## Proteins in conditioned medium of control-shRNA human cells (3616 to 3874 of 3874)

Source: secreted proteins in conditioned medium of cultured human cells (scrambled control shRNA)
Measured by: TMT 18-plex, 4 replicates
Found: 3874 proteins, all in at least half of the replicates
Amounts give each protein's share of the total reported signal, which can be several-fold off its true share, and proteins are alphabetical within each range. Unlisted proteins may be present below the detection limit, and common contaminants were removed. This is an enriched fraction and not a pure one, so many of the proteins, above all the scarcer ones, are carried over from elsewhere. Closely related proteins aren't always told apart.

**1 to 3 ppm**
ANKHD1 – Ankyrin repeat and KH domain-containing protein 1 [Q8IWZ3] — annotated in: cytoplasm
ATP1B3 – Sodium/potassium-transporting ATPase subunit beta-3 [P54709] — annotated in: apical cell membrane and basolateral cell membrane
BMP2K – BMP-2-inducible protein kinase [Q9NSY1] — annotated in: nucleus
BORCS7 – BLOC-1-related complex subunit 7 [Q96B45] — annotated in: lysosome
BPTF – Nucleosome-remodeling factor subunit BPTF [Q12830] — annotated in: cytoplasm and nucleus
CHST10 – Carbohydrate sulfotransferase 10 [O43529] — annotated in: Golgi
CYHR1 – Cysteine and histidine-rich protein 1 [Q6ZMK1]
DCAF7 – DDB1- and CUL4-associated factor 7 [P61962] — annotated in: cytoplasm and nucleus
DSN1 – Kinetochore-associated protein DSN1 homolog [Q9H410] — annotated in: nucleus and chromosome
DUSP12 – Dual specificity protein phosphatase 12 [Q9UNI6] — annotated in: nucleus and cytoplasm
EEFSEC – Selenocysteine-specific elongation factor [P57772] — annotated in: cytoplasm and nucleus
EIF1AD – Probable RNA-binding protein EIF1AD [Q8N9N8] — annotated in: nucleus
EXOC7 – Exocyst complex component 7 [Q9UPT5] — annotated in: cytoplasm and cytosol
FRYL – Protein furry homolog-like [O94915]
GFER – FAD-linked sulfhydryl oxidase ALR [P55789] — annotated in: mitochondrion and cytoplasm
GINS1 – DNA replication complex GINS protein PSF1 [Q14691] — annotated in: nucleus and chromosome
GOLGA5 – Golgin subfamily A member 5 [Q8TBA6] — annotated in: Golgi
GOPC – Golgi-associated PDZ and coiled-coil motif-containing protein [Q9HD26] — annotated in: cytoplasm and Golgi
GSDMD – Gasdermin-D [P57764] — annotated in: cytoplasm and cytosol
HADHB – Trifunctional enzyme subunit beta, mitochondrial [P55084] — annotated in: mitochondrion and endoplasmic reticulum
LCMT1 – Leucine carboxyl methyltransferase 1 [Q9UIC8]
MED17 – Mediator of RNA polymerase II transcription subunit 17 [Q9NVC6] — annotated in: nucleus
NELFCD – Negative elongation factor C/D [Q8IXH7] — annotated in: nucleus
NKIRAS1 – NF-kappa-B inhibitor-interacting Ras-like protein 1 [Q9NYS0] — annotated in: cytoplasm
NVL – Nuclear valosin-containing protein-like [O15381] — annotated in: nucleus and nucleoplasm
OSBPL3 – Oxysterol-binding protein-related protein 3 [Q9H4L5] — annotated in: endoplasmic reticulum and cytoplasm
PPP1R12C – Protein phosphatase 1 regulatory subunit 12C [Q9BZL4] — annotated in: cytoplasm and cytoskeleton
PTPN21 – Tyrosine-protein phosphatase non-receptor type 21 [Q16825] — annotated in: cytoplasm and cytoskeleton
RALGAPB – Ral GTPase-activating protein subunit beta [Q86X10]
SORL1 – Sortilin-related receptor [Q92673] — annotated in: Golgi and endosome membrane
SYNE2 – Nesprin-2 [Q8WXH0] — annotated in: nucleus and sarcoplasmic reticulum membrane
TAB2 – TGF-beta-activated kinase 1 and MAP3K7-binding protein 2 [Q9NYJ8] — annotated in: membrane and endosome membrane
TDP1 – Tyrosyl-DNA phosphodiesterase 1 [Q9NUW8] — annotated in: nucleus and cytoplasm
TRIM56 – E3 ubiquitin-protein ligase TRIM56 [Q9BRZ2] — annotated in: cytoplasm
TSC22D2 – TSC22 domain family protein 2 [O75157]
U2AF1L4 – Splicing factor U2AF 26 kDa subunit [Q8WU68] — annotated in: nucleus and cytoplasm
ZNF644 – Zinc finger protein 644 [Q9H582] — annotated in: nucleus

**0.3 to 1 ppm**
AASS – Alpha-aminoadipic semialdehyde synthase, mitochondrial [Q9UDR5] — annotated in: mitochondrion
ABHD11 – sn-1-specific diacylglycerol lipase ABHD11 [Q8NFV4] — annotated in: mitochondrion
ACP6 – Lysophosphatidic acid phosphatase type 6 [Q9NPH0] — annotated in: mitochondrion
ACTR6 – Actin-related protein 6 [Q9GZN1] — annotated in: cytoplasm and cytoskeleton
ACTR8 – Actin-related protein 8 [Q9H981] — annotated in: nucleus and chromosome
ADGRA3 – Adhesion G protein-coupled receptor A3 [Q8IWK6] — annotated in: membrane
AFG2B – ATPase family gene 2 protein homolog B [Q9BVQ7] — annotated in: cytoplasm and cytoskeleton
AGAP3 – Arf-GAP with GTPase, ANK repeat and PH domain-containing protein 3 [Q96P47] — annotated in: cytoplasm
AKAP8 – A-kinase anchor protein 8 [O43823] — annotated in: nucleus and nucleolus
AMDHD1 – Probable imidazolonepropionase [Q96NU7]
ANAPC1 – Anaphase-promoting complex subunit 1 [Q9H1A4]
ANKRD50 – Ankyrin repeat domain-containing protein 50 [Q9ULJ7] — annotated in: endosome
AP1S1 – AP-1 complex subunit sigma-1A [P61966] — annotated in: Golgi and cytoplasmic vesicle membrane
AP3M2 – AP-3 complex subunit mu-2 [P53677] — annotated in: Golgi and cytoplasmic vesicle membrane
ARHGAP10 – Rho GTPase-activating protein 10 [A1A4S6] — annotated in: cytoplasm and perinuclear region
ARID1A – AT-rich interactive domain-containing protein 1A [O14497] — annotated in: nucleus
ARMC1 – Armadillo repeat-containing protein 1 [Q9NVT9] — annotated in: cytoplasm and mitochondrion
ATM – Serine-protein kinase ATM [Q13315] — annotated in: nucleus and cytoplasmic vesicle
B3GNT3 – N-acetyllactosaminide beta-1,3-N-acetylglucosaminyltransferase 3 [Q9Y2A9] — annotated in: Golgi
BAZ1B – Tyrosine-protein kinase BAZ1B [Q9UIG0] — annotated in: nucleus
BCL2L13 – Bcl-2-like protein 13 [Q9BXK5] — annotated in: mitochondrion and nucleus
BRD8 – Bromodomain-containing protein 8 [Q9H0E9] — annotated in: nucleus
BUB1B – Mitotic checkpoint serine/threonine-protein kinase BUB1 beta [O60566] — annotated in: cytoplasm and nucleus
C12orf57 – Protein C10 [Q99622] — annotated in: cytoplasm
CACNA2D1 – Voltage-dependent calcium channel subunit alpha-2/delta-1 [P54289] — annotated in: membrane and cell membrane
CACTIN – Splicing factor Cactin [Q8WUQ7] — annotated in: nucleus and cytoplasm
CASTOR1 – Cytosolic arginine sensor for mTORC1 subunit 1 [Q8WTX7] — annotated in: cytoplasm and cytosol
CAVIN2 – Caveolae-associated protein 2 [O95810] — annotated in: cytoplasm and cytosol
CCDC12 – Coiled-coil domain-containing protein 12 [Q8WUD4]
CD47 – Leukocyte surface antigen CD47 [Q08722] — annotated in: cell membrane
CDC42BPA – Serine/threonine-protein kinase MRCK alpha [Q5VT25] — annotated in: cytoplasm and cell projection
CENPF – Centromere protein F [P49454] — annotated in: cytoplasm and perinuclear region
CHAMP1 – Chromosome alignment-maintaining phosphoprotein 1 [Q96JM3] — annotated in: nucleus and chromosome
CHKA – Choline kinase alpha [P35790] — annotated in: cytoplasm and cytosol
CHKB – Choline/ethanolamine kinase [Q9Y259]
CLASP2 – CLIP-associating protein 2 [O75122] — annotated in: cytoplasm and cytoskeleton
CLP1 – Polyribonucleotide 5'-hydroxyl-kinase Clp1 [Q92989] — annotated in: nucleus
CMC1 – COX assembly mitochondrial protein homolog [Q7Z7K0] — annotated in: mitochondrion
COG7 – Conserved oligomeric Golgi complex subunit 7 [P83436] — annotated in: Golgi
COL3A1 – Collagen alpha-1(III) chain [P02461] — annotated in: secreted and extracellular space
COX5B – Cytochrome c oxidase subunit 5B, mitochondrial [P10606] — annotated in: mitochondrion
CST6 – Cystatin-M [Q15828] — annotated in: secreted
CYB5B – Cytochrome b5 type B [O43169] — annotated in: mitochondrion
DAB2 – Disabled homolog 2 [P98082] — annotated in: cytoplasm and cytoplasmic vesicle
DIS3L – DIS3-like exonuclease 1 [Q8TF46] — annotated in: cytoplasm
DNAJB2 – DnaJ homolog subfamily B member 2 [P25686] — annotated in: cytoplasm and nucleus
DNAJC10 – DnaJ homolog subfamily C member 10 [Q8IXB1] — annotated in: endoplasmic reticulum
DOCK5 – Dedicator of cytokinesis protein 5 [Q9H7D0] — annotated in: cytoplasm and cell membrane
DPH7 – Diphthine methyltransferase [Q9BTV6]
DUSP23 – Dual specificity protein phosphatase 23 [Q9BVJ7] — annotated in: cytoplasm and cytosol
EED – Polycomb protein EED [O75530] — annotated in: nucleus and chromosome
EIF4EBP2 – Eukaryotic translation initiation factor 4E-binding protein 2 [Q13542] — annotated in: cytoplasm and nucleus
ENDOD1 – Endonuclease domain-containing 1 protein [O94919] — annotated in: secreted
ENSA – Alpha-endosulfine [O43768] — annotated in: cytoplasm
ERCC6L – DNA excision repair protein ERCC-6-like [Q2NKX8] — annotated in: chromosome and centromere
ETHE1 – Persulfide dioxygenase ETHE1, mitochondrial [O95571] — annotated in: cytoplasm and nucleus
EXOC3 – Exocyst complex component 3 [O60645] — annotated in: cytoplasm and perinuclear region
EXOC4 – Exocyst complex component 4 [Q96A65] — annotated in: midbody and midbody ring
FAM3A – Protein FAM3A [P98173] — annotated in: secreted
FAM76B – Protein FAM76B [Q5HYJ3] — annotated in: nucleus
FBXW11 – F-box/WD repeat-containing protein 11 [Q9UKB1] — annotated in: cytoplasm and nucleus
FBXW9 – F-box/WD repeat-containing protein 9 [Q5XUX1]
FCHSD1 – F-BAR and double SH3 domains protein 1 [Q86WN1] — annotated in: cytoplasm and perikaryon
FIP1L1 – Pre-mRNA 3'-end-processing factor FIP1 [Q6UN15] — annotated in: nucleus
FOXK2 – Forkhead box protein K2 [Q01167] — annotated in: nucleus and cytoplasm
GLS – Glutaminase kidney isoform, mitochondrial [O94925] — annotated in: mitochondrion and cytoplasm
GPATCH4 – G patch domain-containing protein 4 [Q5T3I0]
GPATCH8 – G patch domain-containing protein 8 [Q9UKJ3]
GPN2 – GPN-loop GTPase 2 [Q9H9Y4]
GPN3 – GPN-loop GTPase 3 [Q9UHW5]
GRK2 – Beta-adrenergic receptor kinase 1 [P25098] — annotated in: cytoplasm and cell membrane
GTF2H2 – General transcription factor IIH subunit 2 [Q13888] — annotated in: nucleus
GTPBP1 – GTP-binding protein 1 [O00178] — annotated in: cytoplasm
HADHA – Trifunctional enzyme subunit alpha, mitochondrial [P40939] — annotated in: mitochondrion
HEATR1 – HEAT repeat-containing protein 1 [Q9H583] — annotated in: nucleus and nucleolus
HEATR5B – HEAT repeat-containing protein 5B [Q9P2D3] — annotated in: cytoplasm and perinuclear region
HMOX1 – Heme oxygenase 1 [P09601] — annotated in: endoplasmic reticulum
HOMER1 – Homer protein homolog 1 [Q86YM7] — annotated in: cytoplasm and postsynaptic density
HSF1 – Heat shock factor protein 1 [Q00613] — annotated in: nucleus and cytoplasm
INTS3 – Integrator complex subunit 3 [Q68E01] — annotated in: nucleus and cytoplasm
IPO8 – Importin-8 [O15397] — annotated in: cytoplasm and nucleus
ITGA1 – Integrin alpha-1 [P56199] — annotated in: membrane
JUNB – Transcription factor JunB [P17275] — annotated in: nucleus
JUND – Transcription factor JunD [P17535] — annotated in: nucleus
KDM3B – Lysine-specific demethylase 3B [Q7LBC6] — annotated in: nucleus
KIF3A – Kinesin-like protein KIF3A [Q9Y496] — annotated in: cytoplasm and cytoskeleton
KPNA5 – Importin subunit alpha-6 [O15131] — annotated in: cytoplasm
LLGL1 – Lethal(2) giant larvae protein homolog 1 [Q15334] — annotated in: early endosome membrane and Golgi
LONP1 – Lon protease homolog, mitochondrial [P36776] — annotated in: mitochondrion
LSM14B – Protein LSM14 homolog B [Q9BX40] — annotated in: cytoplasm and cytoplasmic ribonucleoprotein granule
MAP7D3 – MAP7 domain-containing protein 3 [Q8IWC1] — annotated in: cytoplasm and cytoskeleton
MCCC2 – Methylcrotonoyl-CoA carboxylase beta chain, mitochondrial [Q9HCC0] — annotated in: mitochondrion
METTL3 – N(6)-adenosine-methyltransferase catalytic subunit METTL3 [Q86U44] — annotated in: nucleus and cytoplasm
MGAT5 – Alpha-1,6-mannosylglycoprotein 6-beta-N-acetylglucosaminyltransferase A [Q09328] — annotated in: Golgi and secreted
MIB1 – E3 ubiquitin-protein ligase MIB1 [Q86YT6] — annotated in: cytoplasm and cytoskeleton
MIEF1 – Mitochondrial dynamics protein MIEF1 [Q9NQG6] — annotated in: mitochondrion
MLKL – Mixed lineage kinase domain-like protein [Q8NB16] — annotated in: cytoplasm and cell membrane
MMUT – Methylmalonyl-CoA mutase, mitochondrial [P22033] — annotated in: mitochondrion and cytoplasm
MORC2 – ATPase MORC2 [Q9Y6X9] — annotated in: nucleus and cytoplasm
MORC3 – MORC family CW-type zinc finger protein 3 [Q14149] — annotated in: nucleus and nucleoplasm
MOV10 – Helicase MOV-10 [Q9HCE1] — annotated in: cytoplasm and p-body
MPHOSPH8 – M-phase phosphoprotein 8 [Q99549] — annotated in: nucleus and chromosome
MRRF – Ribosome-recycling factor, mitochondrial [Q96E11] — annotated in: mitochondrion
MTOR – Serine/threonine-protein kinase mTOR [P42345] — annotated in: lysosome and endoplasmic reticulum
MYO9B – Unconventional myosin-IXb [Q13459] — annotated in: cytoplasm and cell cortex
NAA35 – N-alpha-acetyltransferase 35, NatC auxiliary subunit [Q5VZE5] — annotated in: cytoplasm
NAGPA – N-acetylglucosamine-1-phosphodiester alpha-N-acetylglucosaminidase [Q9UK23] — annotated in: Golgi
NCOA7 – Nuclear receptor coactivator 7 [Q8NI08] — annotated in: nucleus
NDST1 – Bifunctional heparan sulfate N-deacetylase/N-sulfotransferase 1 [P52848] — annotated in: Golgi
NDUFS6 – NADH dehydrogenase [ubiquinone] iron-sulfur protein 6, mitochondrial [O75380] — annotated in: mitochondrion
NEGR1 – Neuronal growth regulator 1 [Q7Z3B1] — annotated in: cell membrane
NMRAL1 – NmrA-like family domain-containing protein 1 [Q9HBL8] — annotated in: cytoplasm and perinuclear region
NRCAM – Neuronal cell adhesion molecule [Q92823] — annotated in: cell membrane and cell projection
NSD3 – Histone-lysine N-methyltransferase NSD3 [Q9BZ95] — annotated in: nucleus and chromosome
NSL1 – Kinetochore-associated protein NSL1 homolog [Q96IY1] — annotated in: nucleus and chromosome
NSUN5 – 28S rRNA (cytosine-C(5))-methyltransferase [Q96P11] — annotated in: nucleus and nucleolus
NT5C3A – Cytosolic 5'-nucleotidase 3A [Q9H0P0] — annotated in: cytoplasm and endoplasmic reticulum
NUDCD2 – NudC domain-containing protein 2 [Q8WVJ2] — annotated in: chromosome and centromere
OPHN1 – Oligophrenin-1 [O60890] — annotated in: postsynapse and presynapse
OSBPL11 – Oxysterol-binding protein-related protein 11 [Q9BXB4] — annotated in: late endosome membrane and Golgi
PARD6B – Partitioning defective 6 homolog beta [Q9BYG5] — annotated in: cytoplasm and cell membrane
PARP12 – Protein mono-ADP-ribosyltransferase PARP12 [Q9H0J9] — annotated in: nucleus and Golgi
PDE4DIP – Myomegalin [Q5VU43] — annotated in: Golgi and cytoplasm
PI4K2A – Phosphatidylinositol 4-kinase type 2-alpha [Q9BTU6] — annotated in: Golgi and membrane raft
PMM1 – Phosphomannomutase 1 [Q92871] — annotated in: cytoplasm
POGLUT1 – Protein O-glucosyltransferase 1 [Q8NBL1] — annotated in: endoplasmic reticulum
POLA1 – DNA polymerase alpha catalytic subunit [P09884] — annotated in: nucleus and cytoplasm
POLR3A – DNA-directed RNA polymerase III subunit RPC1 [O14802] — annotated in: nucleus and cytoplasm
POP7 – Ribonuclease P protein subunit p20 [O75817] — annotated in: nucleus and nucleolus
PPP1R13L – RelA-associated inhibitor [Q8WUF5] — annotated in: cytoplasm and nucleus
PRPF40A – Pre-mRNA-processing factor 40 homolog A [O75400] — annotated in: nucleus
PUS7 – Pseudouridylate synthase 7 homolog [Q96PZ0] — annotated in: nucleus
PYM1 – Partner of Y14 and mago [Q9BRP8] — annotated in: cytoplasm and nucleus
RABL6 – Rab-like protein 6 [Q3YEC7] — annotated in: cytoplasm and nucleus
RAVER1 – Ribonucleoprotein PTB-binding 1 [Q8IY67] — annotated in: nucleus and cytoplasm
RFC2 – Replication factor C subunit 2 [P35250] — annotated in: nucleus
RFC3 – Replication factor C subunit 3 [P40938] — annotated in: nucleus
RGN – Regucalcin [Q15493] — annotated in: cytoplasm
RGPD1 – RANBP2-like and GRIP domain-containing protein 1 [P0DJD0]
RIF1 – Telomere-associated protein RIF1 [Q5UIP0] — annotated in: nucleus and chromosome
RIOK2 – Serine/threonine-protein kinase RIO2 [Q9BVS4] — annotated in: cytoplasm
RNF123 – E3 ubiquitin-protein ligase RNF123 [Q5XPI4] — annotated in: cytoplasm
RPS6KA1 – Ribosomal protein S6 kinase alpha-1 [Q15418] — annotated in: nucleus and cytoplasm
RRP1B – Ribosomal RNA processing protein 1 homolog B [Q14684] — annotated in: nucleus and nucleolus
SBNO1 – Protein strawberry notch homolog 1 [A3KN83] — annotated in: nucleus
SCRN3 – Secernin-3 [Q0VDG4]
SEPSECS – O-phosphoseryl-tRNA(Sec) selenium transferase [Q9HD40] — annotated in: cytoplasm
SLC38A10 – Solute carrier family 38 member 10 [Q9HBR0] — annotated in: membrane
SMG1 – Serine/threonine-protein kinase SMG1 [Q96Q15] — annotated in: nucleus and cytoplasm
SNAP23 – Synaptosomal-associated protein 23 [O00161] — annotated in: cell membrane and synapse
SNCG – Gamma-synuclein [O76070] — annotated in: cytoplasm and perinuclear region
SNRPC – U1 small nuclear ribonucleoprotein C [P09234] — annotated in: nucleus
SNTB1 – Beta-1-syntrophin [Q13884] — annotated in: cell membrane and sarcolemma
SOWAHC – Ankyrin repeat domain-containing protein SOWAHC [Q53LP3]
SPOCK3 – Testican-3 [Q9BQ16] — annotated in: secreted and extracellular space
SSH1 – Protein phosphatase Slingshot homolog 1 [Q8WYL5] — annotated in: cytoplasm and cytoskeleton
STX6 – Syntaxin-6 [O43752] — annotated in: Golgi and recycling endosome membrane
STYX – Serine/threonine/tyrosine-interacting protein [Q8WUJ0] — annotated in: nucleus and cytoplasm
SYNM – Synemin [O15061] — annotated in: cytoplasm and cytoskeleton
TAF2 – Transcription initiation factor TFIID subunit 2 [Q6P1X5] — annotated in: nucleus
TANGO2 – Transport and Golgi organization protein 2 homolog [Q6ICL3] — annotated in: cytoplasm and mitochondrion
TBC1D20 – TBC1 domain family member 20 [Q96BZ9] — annotated in: membrane
TERF2 – Telomeric repeat-binding factor 2 [Q15554] — annotated in: nucleus and chromosome
TFCP2 – Alpha-globin transcription factor CP2 [Q12800] — annotated in: nucleus
TJAP1 – Tight junction-associated protein 1 [Q5JTD0] — annotated in: Golgi and cell junction
TM9SF2 – Transmembrane 9 superfamily member 2 [Q99805] — annotated in: endosome membrane and Golgi
TNFRSF10B – Tumor necrosis factor receptor superfamily member 10B [O14763] — annotated in: membrane
TNIP1 – TNFAIP3-interacting protein 1 [Q15025] — annotated in: cytoplasm and nucleus
TP53RK – EKC/KEOPS complex subunit TP53RK [Q96S44] — annotated in: cytoplasm and nucleus
TRAF2 – TNF receptor-associated factor 2 [Q12933] — annotated in: cytoplasm
TRAPPC12 – Trafficking protein particle complex subunit 12 [Q8WVT3] — annotated in: endoplasmic reticulum and nucleus
TRIM3 – Tripartite motif-containing protein 3 [O75382] — annotated in: cytoplasm and early endosome
TRIP12 – E3 ubiquitin-protein ligase TRIP12 [Q14669] — annotated in: nucleus and nucleoplasm
TSC22D1 – TSC22 domain family protein 1 [Q15714] — annotated in: cytoplasm and nucleus
TTC19 – Tetratricopeptide repeat protein 19, mitochondrial [Q6DKK2] — annotated in: mitochondrion
TTI1 – TELO2-interacting protein 1 homolog [O43156] — annotated in: cytoplasm
TUBGCP3 – Gamma-tubulin complex component 3 [Q96CW5] — annotated in: cytoplasm and cytoskeleton
TYMP – Thymidine phosphorylase [P19971]
UBE2E3 – Ubiquitin-conjugating enzyme E2 E3 [Q969T4] — annotated in: nucleus and cytoplasm
UBE2T – Ubiquitin-conjugating enzyme E2 T [Q9NPD8] — annotated in: nucleus
UBE3C – Ubiquitin-protein ligase E3C [Q15386]
UBTD2 – Ubiquitin domain-containing protein 2 [Q8WUN7] — annotated in: cytoplasm
UEVLD – Ubiquitin-conjugating enzyme E2 variant 3 [Q8IX04]
UQCRFS1 – Cytochrome b-c1 complex subunit Rieske, mitochondrial [P47985] — annotated in: mitochondrion
USP25 – Ubiquitin carboxyl-terminal hydrolase 25 [Q9UHP3] — annotated in: cytoplasm and nucleus
USP48 – Ubiquitin carboxyl-terminal hydrolase 48 [Q86UV5] — annotated in: cytoplasm and nucleus
UTP20 – Small subunit processome component 20 homolog [O75691] — annotated in: nucleus and nucleolus
YAP1 – Transcriptional coactivator YAP1 [P46937] — annotated in: cytoplasm and nucleus
ZC3H4 – Zinc finger CCCH domain-containing protein 4 [Q9UPT8] — annotated in: chromosome
ZCCHC8 – Zinc finger CCHC domain-containing protein 8 [Q6NZY4] — annotated in: nucleus and nucleoplasm
ZMYND8 – MYND-type zinc finger-containing chromatin reader ZMYND8 [Q9ULU4] — annotated in: nucleus and chromosome
ZNF511 – Zinc finger protein 511 [Q8NB15] — annotated in: nucleus
ZZEF1 – Zinc finger ZZ-type and EF-hand domain-containing protein 1 [O43149]

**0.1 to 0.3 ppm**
ARID4B – AT-rich interactive domain-containing protein 4B [Q4LE39] — annotated in: nucleus and cytoplasm
ARL8B – ADP-ribosylation factor-like protein 8B [Q9NVJ2] — annotated in: late endosome membrane and lysosome
ASAP2 – Arf-GAP with SH3 domain, ANK repeat and PH domain-containing protein 2 [O43150] — annotated in: cytoplasm and Golgi
CEP250 – Centrosome-associated protein CEP250 [Q9BV73] — annotated in: cytoplasm and perinuclear region
CFAP298 – Cilia- and flagella-associated protein 298 [P57076] — annotated in: cytoplasm and cytoskeleton
GPCPD1 – Glycerophosphocholine phosphodiesterase GPCPD1 [Q9NPB8] — annotated in: cytoplasm and cytosol
INTS13 – Integrator complex subunit 13 [Q9NVM9] — annotated in: nucleus and cytoplasm
LGALSL – Galectin-related protein [Q3ZCW2]
LRP11 – Low-density lipoprotein receptor-related protein 11 [Q86VZ4] — annotated in: membrane
MEGF9 – Multiple epidermal growth factor-like domains protein 9 [Q9H1U4] — annotated in: membrane
MIOS – GATOR2 complex protein MIOS [Q9NXC5] — annotated in: lysosome
MVK – Mevalonate kinase [Q03426] — annotated in: cytoplasm and peroxisome
NRBF2 – Nuclear receptor-binding factor 2 [Q96F24] — annotated in: nucleus and cytoplasm
NUBP1 – Cytosolic Fe-S cluster assembly factor NUBP1 [P53384] — annotated in: cytoplasm and nucleus
NUP62 – Nuclear pore glycoprotein p62 [P37198] — annotated in: nucleus and nuclear pore complex
OBSL1 – Obscurin-like protein 1 [O75147] — annotated in: cytoplasm and cytoskeleton
PRPF39 – Pre-mRNA-processing factor 39 [Q86UA1] — annotated in: nucleus
RABEP2 – Rab GTPase-binding effector protein 2 [Q9H5N1] — annotated in: cytoplasm and early endosome
RFC5 – Replication factor C subunit 5 [P40937] — annotated in: nucleus
SCAI – Protein SCAI [Q8N9R8] — annotated in: membrane and nucleus
SCRN2 – Secernin-2 [Q96FV2]
STX18 – Syntaxin-18 [Q9P2W9] — annotated in: endoplasmic reticulum and Golgi
SUCO – SUN domain-containing ossification factor [Q9UBS9] — annotated in: rough endoplasmic reticulum membrane
TCEA2 – Transcription elongation factor A protein 2 [Q15560] — annotated in: nucleus
TSR1 – Pre-rRNA-processing protein TSR1 homolog [Q2NL82] — annotated in: nucleus and nucleolus
UBE2F – NEDD8-conjugating enzyme UBE2F [Q969M7]
VTI1B – Vesicle transport through interaction with t-SNAREs homolog 1B [Q9UEU0] — annotated in: early endosome membrane and late endosome membrane

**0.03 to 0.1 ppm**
GORAB – RAB6-interacting golgin [Q5T7V8] — annotated in: cytoplasm and Golgi
PPP1R21 – Protein phosphatase 1 regulatory subunit 21 [Q6ZMI0] — annotated in: early endosome